## Cyp51a1 Lanosterol 14-alpha demethylase, Mus musculus [Q8K0C4] (entries 1 to 203 of 407)

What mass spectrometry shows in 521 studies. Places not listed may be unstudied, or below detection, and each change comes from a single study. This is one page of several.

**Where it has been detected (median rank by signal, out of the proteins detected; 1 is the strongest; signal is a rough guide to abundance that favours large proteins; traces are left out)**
• MEF cells; no. 400 of 5100 (1 study)
• intestinal organoids; no. 450 of 4600 (3 studies, 330 to 760)
• lymph node fibroblastic reticular cells; no. 420 of 2800 (1 study)
• small intestine epithelium; no. 530 of 4200 (2 studies, 370 to 700)
• spinal cord neural stem cells; no. 610 of 5400 (1 study)
• activated B cells; no. 760 of 7800 (2 studies, 720 to 790)
• retinal progenitor cells; no. 610 of 4700 (1 study)
• NIH-3T3 cells; no. 610 of 4600 (8 studies, middle half 340 to 770)
• J774A.1 cells; no. 700 of 5900 (1 study)
• T-cell blasts; no. 590 of 4100 (1 study)
• neural stem cells; no. 590 of 4000 (3 studies, 530 to 2300)
• Th2 cells; no. 800 of 7200 (2 studies, 370 to 1200)
• cytotoxic T cells; no. 780 of 6600 (5 studies, 660 to 1600)
• intestinal epithelial cells; no. 830 of 7300 (1 study)
• AML12 cells; no. 740 of 5600 (2 studies, 440 to 1000)
• cardiomyocytes; no. 730 of 5500 (1 study)
• colon epithelium (Mus musculus with Citrobacter rodentium); no. 800 of 6300 (1 study)
• anterior presomitic mesoderm; no. 900 of 7500 (1 study)
• somites; no. 910 of 7500 (1 study)
• Pfa1 cells; no. 670 of 4100 (1 study)
• MutuDC cells; no. 920 of 6400 (1 study)
• colon epithelial cells; no. 800 of 4700 (5 studies, 600 to 1100)
• pancreatic cancer organoids; no. 840 of 5100 (1 study)
• posterior presomitic mesoderm; no. 1000 of 7400 (1 study)
• hippocampal neurons; no. 1000 of 7300 (2 studies, 900 to 1100)
• pancreatic cancer cells; no. 1000 of 7100 (1 study)
• Y1 cells; no. 720 of 3400 (1 study)
• B16 cells; no. 940 of 5600 (1 study)
• embryo head; no. 1100 of 7400 (1 study)
• pre-B cells; no. 710 of 3100 (1 study)
• primary neurons; no. 1300 of 9200 (1 study)
• gastric epithelial cells; no. 910 of 4400 (1 study)
• inhibitory forebrain neurons; no. 850 of 3800 (1 study)
• sperm; no. 910 of 4200 (3 studies, 570 to 1100)
• ML-1 cells; no. 1200 of 7000 (1 study)
• RAW264.7 cells; no. 1000 of 5300 (3 studies, 570 to 3300)
• γδT17 cells; no. 1100 of 6100 (1 study)
• spinal cord stem cell cultures; no. 1000 of 4900 (1 study)
• colon (Mus musculus with Citrobacter rodentium); no. 1000 of 4700 (1 study)
• intestinal crypts; no. 910 of 3800 (2 studies, 500 to 1300)
• embryonic fibroblasts; no. 1000 of 5000 (25 studies, middle half 840 to 1300)
• B16-F10 cells; no. 1300 of 7400 (1 study)
• NSC-34 cells; no. 1200 of 6300 (1 study)
• kidney tubules; no. 1200 of 6100 (2 studies, 1100 to 1300)
• embryonic cerebral cortex; no. 1200 of 6200 (2 studies, 670 to 1800)
• spinal cord; no. 880 of 3300 (3 studies, 590 to 2700)
• cortical neurons; no. 1100 of 4900 (9 studies, middle half 800 to 1500)
• head; no. 1200 of 5800 (1 study)
• muscle satellite cells; no. 820 of 2700 (1 study)
• MH22a cells; no. 1300 of 6300 (1 study)
• tenocytes; no. 1300 of 6200 (1 study)
• hepatocytes; no. 1200 of 5300 (4 studies, 480 to 2700)
• kidney; no. 1200 of 5100 (26 studies, middle half 830 to 1300)
• liver; no. 1200 of 4800 (85 studies, middle half 920 to 1400)
• cortical astrocytes; no. 1400 of 6500 (1 study)
• granulosa cells; no. 970 of 3200 (1 study)
• pluripotent stem cells; no. 1400 of 7000 (1 study)
• paw skin; no. 1400 of 6900 (2 studies, 1400 to 1500)
• T cells; no. 1400 of 6800 (2 studies, 830 to 2000)
• MIN6 cells; no. 1600 of 8300 (1 study)
• immortalized bone marrow-derived macrophages; no. 1300 of 5700 (2 studies, 1200 to 1500)
• fibroblasts; no. 1400 of 6400 (2 studies, 990 to 1800)
• skin; no. 890 of 2600 (3 studies, 740 to 1400)
• Neuro-2a cells; no. 1300 of 5200 (4 studies, 870 to 1400)
• KP-1 cells; no. 1100 of 3600 (1 study)
• ear dermis; no. 800 of 2000 (1 study)
• CD8+ T cells; no. 1500 of 6700 (11 studies, middle half 1100 to 1800)
• small cell lung cancer cells; no. 1400 of 5700 (1 study)
• cardiac outflow tract; no. 1500 of 6200 (1 study)
• hematopoietic progenitor cells; no. 1600 of 6600 (1 study)
• ileum; no. 1500 of 6100 (1 study)
• immortalized macrophages; no. 1400 of 4900 (1 study)
• Pfa1 embryonic fibroblasts; no. 880 of 1900 (1 study)
• activated CD4+ T cells; no. 1400 of 4600 (2 studies)
• C2C12 myotubes; no. 1500 of 5300 (2 studies, 1200 to 1800)
• primary hepatocytes; no. 1400 of 4900 (2 studies, 1100 to 1800)
• kidney medullary cells; no. 1300 of 4200 (1 study)
• Th17 cells; no. 1400 of 4600 (2 studies)
• pancreatic epithelial cells; no. 1500 of 5400 (1 study)
• calvarial osteoblasts; no. 1400 of 4800 (1 study)
• bone marrow-derived dendritic cells (Mus musculus with Murine coronavirus); no. 1100 of 2600 (1 study)
• primary myoblasts; no. 1500 of 5000 (2 studies, 750 to 2300)
• BMA3.1A7 cells; no. 1600 of 5500 (1 study)
• neocortex; no. 1600 of 5100 (1 study)
• cortical neurons (Mus musculus with West Nile virus); no. 1500 of 4800 (1 study)
• small intestine; no. 1700 of 6000 (2 studies, 1700 to 1800)
• B cells; no. 2000 of 7500 (1 study)
• mixed forebrain culture; no. 1300 of 3300 (1 study)
• back skin dermis; no. 990 of 1900 (1 study)
• tail tendon; no. 1100 of 2300 (1 study)
• cancer-associated fibroblasts; no. 1700 of 5500 (1 study)
• cortical cultures; no. 1500 of 4200 (1 study)
• proximal colon; no. 1800 of 5900 (1 study)
• gonadal white adipocytes; no. 2100 of 7600 (1 study)
• LM3 cells; no. 1800 of 5800 (1 study)
• stomach; no. 2100 of 7700 (3 studies, 1700 to 2300)
• N9 microglia; no. 1900 of 6300 (1 study)
• jejunum; no. 1800 of 5400 (3 studies, 750 to 2100)
• astrocytes; no. 2100 of 6800 (2 studies, 1700 to 2400)
• macrophages; no. 1800 of 5500 (2 studies, 1700 to 2000)
• distal colon; no. 1900 of 6000 (1 study)
• mIMCD3 cells; no. 1900 of 5400 (1 study)
• alveolar macrophages; no. 1600 of 4000 (1 study)
• dorsal root ganglion; no. 2300 of 7900 (3 studies, 2200 to 2300)
• embryonic stem cells; no. 1800 of 5000 (25 studies, middle half 1600 to 2300)
• spermatogonia; no. 2000 of 5900 (2 studies, 760 to 3300)
• liver-recruited macrophages; no. 1800 of 4600 (1 study)
• cerebellum; no. 2000 of 6000 (5 studies, 1100 to 3600)
• cortical cultures (Mus musculus with Human alphaherpesvirus 1); no. 1700 of 4100 (1 study)
• natural killer cells; no. 1800 of 4600 (2 studies, 700 to 2900)
• CLU177 cells; no. 1700 of 4100 (1 study)
• reprogrammed hepatocytes; no. 1600 of 3800 (1 study)
• Ba/F3 cells; no. 2000 of 5300 (2 studies, 1700 to 2200)
• ovary; no. 2200 of 6900 (2 studies, 1100 to 3300)
• testis; no. 2000 of 5500 (8 studies, middle half 1500 to 2400)
• cortico-hippocampal neurons; no. 1700 of 3800 (1 study)
• KPK cells; no. 1700 of 3700 (1 study)
• Paneth cells (Mus musculus with Salmonella enterica); no. 1900 of 4600 (1 study)
• colon; no. 1700 of 3900 (9 studies, middle half 1400 to 1900)
• lens; no. 1500 of 3100 (2 studies, 1400 to 1700)
• brainstem; no. 2000 of 5000 (2 studies, 780 to 3200)
• Paneth cells; no. 1900 of 4600 (1 study)
• pulmonary artery smooth muscle cells; no. 1300 of 2200 (1 study)
• sciatic nerve; no. 2300 of 6400 (5 studies, 660 to 3600)
• gastruloids; no. 2000 of 5000 (1 study)
• subcutaneous adipose tissue; no. 2600 of 8700 (1 study)
• thalamus; no. 2700 of 8800 (1 study)
• cultured microglia; no. 2400 of 7000 (1 study)
• mast cells; no. 2400 of 6600 (1 study)
• lung adenocarcinoma cells; no. 2200 of 5500 (1 study)
• spinal cord macrophages; no. 2700 of 8400 (1 study)
• cultured hippocampal neurons; no. 2000 of 4400 (1 study)
• C2C12 cells; no. 2300 of 6100 (2 studies, 1500 to 3100)
• lymph node T cells; no. 2500 of 7000 (1 study)
• embryo; no. 2300 of 5700 (1 study)
• activated T cells; no. 1400 of 2300 (1 study)
• skin fibroblasts; no. 2200 of 5400 (1 study)
• Hoxb8-FL cells; no. 1500 of 2600 (1 study)
• cortical GFP-negative cells; no. 1900 of 3900 (2 studies, 1600 to 2200)
• large intestine; no. 2600 of 7300 (1 study)
• muscle; no. 1800 of 3500 (1 study)
• MPC3 cells; no. 1600 of 2500 (1 study)
• pericytes; no. 2200 of 5000 (1 study)
• brown adipose tissue; no. 2600 of 7000 (2 studies, 1700 to 3500)
• fetal liver HSPCs; no. 1900 of 3800 (1 study)
• visceral adipose tissue; no. 2900 of 8700 (1 study)
• bone marrow-derived dendritic cells; no. 1700 of 2900 (2 studies, 1200 to 2200)
• cecum; no. 2000 of 4200 (1 study)
• lung tumor; no. 2300 of 5000 (2 studies, 1400 to 3100)
• GT1-7 cells; no. 2000 of 3700 (1 study)
• adipose tissue; no. 2600 of 6500 (1 study)
• bone marrow-derived macrophages; no. 2600 of 6300 (6 studies, 1600 to 4300)
• CD4+ T cells; no. 2800 of 7100 (6 studies, 980 to 4700)
• pancreatic islets; no. 3000 of 8400 (3 studies, 2600 to 4700)
• brain endothelial cells; no. 2500 of 5500 (3 studies, 2100 to 2500)
• cortex; no. 2700 of 6700 (1 study)
• neuroblastoma tumor; no. 3100 of 8200 (2 studies, 2600 to 3500)
• CGR8 cells; no. 2600 of 6000 (1 study)
• NCU10K cells; no. 2000 of 3600 (1 study)
• preosteoclasts; no. 2600 of 5600 (1 study)
• forebrain excitatory neurons; no. 2300 of 4700 (1 study)
• saliva; no. 1800 of 2700 (1 study)
• back skin; no. 2100 of 3600 (1 study)
• spermatocytes; no. 2900 of 7000 (1 study)
• AML cells; no. 2700 of 5600 (1 study)
• microglia; no. 3100 of 7400 (1 study)
• intestine; no. 2900 of 6000 (4 studies, 1300 to 4700)
• Hepa 1-6 cells; no. 3300 of 7800 (1 study)
• iKras PDAC cells; no. 2700 of 5100 (1 study)
• Hoxb8 progenitor cells; no. 2600 of 4800 (1 study)
• neural retina; no. 3000 of 6200 (2 studies, 2400 to 3500)
• cerebral cortex; no. 3100 of 6600 (7 studies, 1300 to 4600)
• podocytes; no. 3300 of 7400 (1 study)
• prefrontal cortex; no. 2900 of 5600 (4 studies, 2000 to 3800)
• heart left ventricle; no. 2400 of 3900 (2 studies, 2000 to 2900)
• epididymal white adipose tissue; no. 2900 of 5500 (4 studies, 2000 to 3000)
• midbrain; no. 2800 of 5100 (1 study)
• hypothalamus; no. 3300 of 6700 (4 studies, 2100 to 4100)
• blood progenitor cells; no. 3600 of 8300 (1 study)
• heart; no. 3100 of 5900 (5 studies, 2000 to 3300)
• glomeruli; no. 4000 of 9700 (1 study)
• retina; no. 3200 of 6100 (3 studies, 2700 to 3200)
• Hoxb8-derived macrophages; no. 2900 of 5100 (2 studies, 2500 to 3300)
• nucleus pulposus; no. 2700 of 4300 (1 study)
• nucleus accumbens; no. 3000 of 5400 (1 study)
• hippocampus; no. 3300 of 6300 (14 studies, middle half 2700 to 3800)
• muscle stem cells; no. 3500 of 6900 (1 study)
• blood basophils; no. 2500 of 3700 (1 study)
• lung; no. 3500 of 7100 (6 studies, 2100 to 4300)
• lung fibroblasts; no. 3500 of 7100 (1 study)
• splenic red pulp macrophages; no. 3400 of 6400 (1 study)
• IMG microglial cells; no. 3800 of 7700 (2 studies, 3500 to 4000)
• kidney glomerulus; no. 4100 of 8800 (1 study)
• brain; no. 3400 of 6000 (27 studies, middle half 2500 to 4000)
• quadriceps muscle; no. 2800 of 4000 (1 study)
• glomerulus; no. 3200 of 5100 (4 studies, 2000 to 3900)
• forebrain; no. 4000 of 7600 (1 study)
• thymus; no. 4100 of 8000 (1 study)
• round spermatids; no. 3500 of 5200 (1 study)
• BV-2 cells; no. 3800 of 6200 (3 studies, 3800 to 5000)
• striatum; no. 4000 of 6700 (4 studies, 1600 to 5200)
• hepatoma cells; no. 4500 of 8600 (1 study)
• subcutaneous white adipose tissue; no. 3900 of 6100 (3 studies, 2400 to 4300)